== Flagellar motor switch protein FliM (fliM), Pseudomonas putida [Q88EU5] ==

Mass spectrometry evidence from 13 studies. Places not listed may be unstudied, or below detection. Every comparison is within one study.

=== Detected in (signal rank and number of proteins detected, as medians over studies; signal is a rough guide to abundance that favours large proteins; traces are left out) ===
- cultured cells [rank 1200 of 2000 (11 studies, middle half 970 to 1300)]

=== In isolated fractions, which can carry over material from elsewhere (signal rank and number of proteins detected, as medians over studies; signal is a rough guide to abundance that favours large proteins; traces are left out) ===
- cultured cells, membranes [rank 690 of 2400 (1 study)]

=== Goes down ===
- engineered Pseudomonas putida KT2440 strain 2162 cells; fleQ deletion vs parent strain: quantified only in parent 2162 (n=4)
- Pseudomonas putida KT2440 CRISPRi strains engineered for isoprenol production; CRISPRi PP_0368+PP_0751+PP_0813 vs control strain: 1.7× (n=3)
- Pseudomonas putida KT2440 CRISPRi strains engineered for isoprenol production; CRISPRi PP_0368+PP_0751+PP_4189 vs control strain: 2× (n=3)
- Pseudomonas putida KT2440 CRISPRi strains engineered for isoprenol production; CRISPRi PP_0368+PP_0812+PP_0814 vs control strain: 1.8× (n=3)
- Pseudomonas putida KT2440 CRISPRi strains engineered for isoprenol production; CRISPRi PP_0751+PP_0814+PP_4189 vs control strain: 1.8× (n=3); this study has 2 more such comparisons